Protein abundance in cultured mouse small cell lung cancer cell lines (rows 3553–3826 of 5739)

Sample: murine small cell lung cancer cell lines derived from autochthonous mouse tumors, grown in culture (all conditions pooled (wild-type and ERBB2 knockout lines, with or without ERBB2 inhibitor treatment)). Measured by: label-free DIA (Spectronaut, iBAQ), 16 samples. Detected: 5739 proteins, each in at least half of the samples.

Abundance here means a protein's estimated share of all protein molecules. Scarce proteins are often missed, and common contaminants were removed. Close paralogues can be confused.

Symbol	Share (ppm)	Detected in
Bcr	7.7	16/16
Agpat5	7.7	16/16
Filip1l	7.7	16/16
Vps16	7.7	16/16
Isoc1	7.7	16/16
Usp3	7.7	16/16
Pygl	7.7	16/16
Hip1r	7.7	16/16
Ypel5	7.7	16/16
Acad8	7.7	16/16
Chmp2a	7.6	16/16
Poglut1	7.6	16/16
Hm13	7.6	16/16
Washc5	7.6	16/16
Epn3	7.6	16/16
Limd2	7.6	16/16
Map2k3	7.6	16/16
Pard3	7.6	16/16
Gstm5	7.6	16/16
Bst2	7.6	15/16
Exoc5	7.6	16/16
Eefsec	7.6	16/16
Sord	7.6	16/16
Serpina3f	7.6	14/16
Wdhd1	7.6	16/16
Ints7	7.6	16/16
Cpeb4	7.5	16/16
Ufsp1	7.5	16/16
Dnajc9	7.5	16/16
Pdk1	7.5	16/16
Carmil1	7.5	16/16
Abcc3	7.5	14/16
Kyat1	7.5	15/16
Nrp1	7.5	16/16
Eif2d	7.5	16/16
Rgs10	7.5	16/16
Gopc	7.5	16/16
Kti12	7.5	16/16
Numbl	7.5	16/16
Trabd	7.5	16/16
Tut1	7.5	16/16
Polr1e	7.5	16/16
Stat6	7.5	16/16
Rbm26	7.5	16/16
Med11	7.5	16/16
Entpd3	7.4	12/16
Clmn	7.4	16/16
Lrrc57	7.4	16/16
Alkbh3	7.4	16/16
Acbd6	7.4	16/16
Mthfd2l	7.4	16/16
Smad1	7.4	16/16
Gtf2e1	7.4	16/16
Adam9	7.4	16/16
Stx6	7.4	16/16
Ints14	7.4	16/16
Ubp1	7.3	16/16
Fkbp7	7.3	16/16
Txnl4a	7.3	16/16
Cdk2ap1	7.3	16/16
Cul7	7.3	16/16
Stx18	7.3	16/16
Glmp	7.3	16/16
Nubpl	7.3	16/16
Cpe	7.3	16/16
Ect2	7.3	16/16
Dsn1	7.3	16/16
Anapc10	7.3	16/16
Tank	7.3	16/16
Pyurf	7.2	16/16
Ppp1r9b	7.2	16/16
Gatc	7.2	16/16
Ints12	7.2	16/16
Tmed3	7.2	16/16
Svil	7.2	16/16
Rtf2	7.2	16/16
Srfbp1	7.2	16/16
Axl	7.2	16/16
Mapkapk2	7.1	16/16
Pdxk	7.1	16/16
Ctif	7.1	16/16
Washc4	7.1	16/16
Foxk1	7.1	16/16
Dnlz	7.1	16/16
Epb41l5	7.1	16/16
Zc3h4	7.1	16/16
Cip2a	7.1	16/16
Man1a2	7.1	16/16
Nsmce1	7.1	16/16
Sntb2	7.1	16/16
Uap1	7.1	16/16
Nsmce2	7	16/16
Tbc1d10a	7	16/16
Tmem176b	7	16/16
Ubr7	7	16/16
Cox15	7	16/16
Decr1	7	16/16
Rnf7	7	15/16
Dock1	7	16/16
Stx4	7	16/16
Scaf4	7	16/16
Fam110c	7	16/16
Ubr2	7	16/16
Galnt2	6.9	16/16
Col18a1	6.9	16/16
Polr1b	6.9	16/16
Slu7	6.9	16/16
Trmt1l	6.9	16/16
Ahsa2	6.9	16/16
Lcp1	6.9	16/16
Thbd	6.9	16/16
Tbc1d17	6.9	16/16
Gmip	6.9	16/16
Lsr	6.9	12/16
Nceh1	6.9	16/16
Zc2hc1a	6.9	16/16
Slc7a6os	6.9	16/16
Ergic2	6.8	16/16
Erlec1	6.8	16/16
Coq6	6.8	16/16
Ptk2b	6.8	16/16
Wtap	6.8	16/16
Ankle2	6.8	16/16
Tnfrsf23	6.8	16/16
Utp25	6.8	16/16
Nsun5	6.8	16/16
Glrx2	6.8	15/16
Hs2st1	6.8	16/16
Cep170b	6.8	16/16
Ubxn6	6.8	16/16
Dmtn	6.8	14/16
Bcl10	6.8	16/16
Lancl1	6.8	16/16
Orc4	6.7	16/16
Runx1	6.7	16/16
Mettl2	6.7	16/16
Slain2	6.7	16/16
Cul4a	6.7	16/16
Clp1	6.7	16/16
Lig3	6.7	16/16
Pex14	6.7	16/16
Gins3	6.7	16/16
Q922M7	6.7	16/16
Arfgef2	6.7	16/16
Mrpl43	6.7	16/16
Septin6	6.7	16/16
Camsap1	6.7	16/16
Ifi30	6.7	16/16
Pip5k1a	6.7	16/16
B3gnt3	6.6	16/16
Med9	6.6	15/16
Naa11	6.6	12/16
Fhip2a	6.6	16/16
Keap1	6.6	16/16
Alg5	6.6	16/16
Mrpl10	6.6	16/16
Wdr45	6.6	16/16
Hsd17b7	6.6	16/16
Gpn3	6.6	16/16
Grb7	6.6	13/16
Plxna1	6.6	16/16
Q80X32	6.6	16/16
Nkrf	6.6	16/16
Galnt1	6.6	16/16
Golga1	6.5	16/16
Rbbp5	6.5	16/16
Gpn1	6.5	16/16
Clasp1	6.5	16/16
Dicer1	6.5	16/16
Reps1	6.5	16/16
Nek9	6.5	16/16
Snapin	6.5	16/16
Dlgap4	6.5	16/16
Akt2	6.5	16/16
Abcb1b	6.5	16/16
Pml	6.5	16/16
Tpbg	6.5	16/16
Pde6d	6.5	15/16
Nudt8	6.5	16/16
App	6.5	16/16
Lemd2	6.4	16/16
Atp6ap2	6.4	16/16
Utp20	6.4	16/16
Haus5	6.4	16/16
Ccnk	6.4	16/16
Rragc	6.4	16/16
Ptpn13	6.4	16/16
Ddx31	6.4	16/16
Exoc8	6.4	16/16
Dnajc21	6.4	16/16
Myo6	6.4	16/16
Taco1	6.4	16/16
Fbxo7	6.4	16/16
Tubgcp2	6.4	16/16
Cdc42ep5	6.4	12/16
Uqcc1	6.4	16/16
Ifi202	6.4	15/16
Abhd10	6.4	16/16
Wdfy1	6.4	16/16
Dock11	6.4	16/16
Zw10	6.4	16/16
Lman2l	6.4	15/16
Kif20b	6.3	16/16
Eef1akmt2	6.3	16/16
Ftl1	6.3	16/16
Sema3c	6.3	16/16
Clip2	6.3	16/16
Armc8	6.3	16/16
Ptprk	6.3	16/16
Fcsk	6.3	16/16
Arhgef40	6.3	16/16
Mtch1	6.3	16/16
Adgrg1	6.3	12/16
Polr3k	6.3	16/16
Gtpbp10	6.3	16/16
Rnf214	6.3	16/16
Ak6	6.3	16/16
Bag5	6.3	16/16
Vps52	6.3	16/16
Phc2	6.3	16/16
Mapre2	6.3	15/16
Coq9	6.2	16/16
Mrpl16	6.2	16/16
Tmem167a	6.2	16/16
Tapt1	6.2	16/16
Nudt19	6.2	16/16
Mtnd4	6.2	16/16
Rnf40	6.2	16/16
Eno2	6.2	16/16
Aspscr1	6.1	16/16
Cux1	6.1	16/16
Slc44a2	6.1	16/16
Wars2	6.1	16/16
Cask	6.1	16/16
Ppp1r10	6.1	16/16
Hscb	6.1	16/16
Rpusd2	6.1	16/16
Ctbs	6.1	16/16
Abhd17b	6.1	16/16
Steap2	6	16/16
Cdkn1b	6	16/16
Mcrip2	6	16/16
Wdr73	6	16/16
Hmces	6	16/16
Esrp2	6	13/16
Cnot10	6	16/16
Tp53bp1	6	16/16
Gk	6	16/16
Nom1	6	16/16
Palm3	6	13/16
Nmi	6	16/16
Arhgap35	6	16/16
Bcam	6	15/16
Ppt1	6	16/16
Rbpms2	6	16/16
Terf2	6	16/16
Commd10	6	16/16
Ifi35	5.9	16/16
Arl6ip4	5.9	16/16
Opa3	5.9	16/16
Cluap1	5.9	16/16
Cog7	5.9	16/16
Osbpl2	5.9	16/16
Haus1	5.9	16/16
Commd6	5.9	16/16
Tmem9b	5.9	16/16
Exoc2	5.9	16/16
Fsaf1	5.9	16/16
Ercc6l	5.8	16/16
Fiz1	5.8	16/16
Dip2b	5.8	16/16
Stat1	5.8	16/16
Pon3	5.8	16/16
Mpi	5.8	16/16